Sus scrofa OSTC, Oligosaccharyltransferase complex subunit

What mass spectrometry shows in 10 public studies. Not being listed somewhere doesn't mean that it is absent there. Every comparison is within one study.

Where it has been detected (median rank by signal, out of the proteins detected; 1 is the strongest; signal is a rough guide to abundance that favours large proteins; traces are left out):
pancreas: no. 320 of 6500 (2 studies, 200 to 430)
pancreatic ductal organoids: no. 400 of 8300 (1 study)
liver: no. 770 of 3700 (2 studies, 560 to 970)
pituitary gland: no. 1200 of 6400 (1 study)
breast: no. 880 of 2200 (1 study)
ileum: no. 1300 of 3300 (1 study)
duodenum: no. 1400 of 3500 (1 study)
jejunum: no. 1500 of 3500 (1 study)
longissimus dorsi muscle: no. 2800 of 5100 (1 study)
anterior pituitary cells: no. 3700 of 6400 (1 study)

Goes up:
6 months vs 0 months old, large-body Lijiang pigs — longissimus dorsi muscle of large-body Lijiang pigs — 3.1-fold (n=3)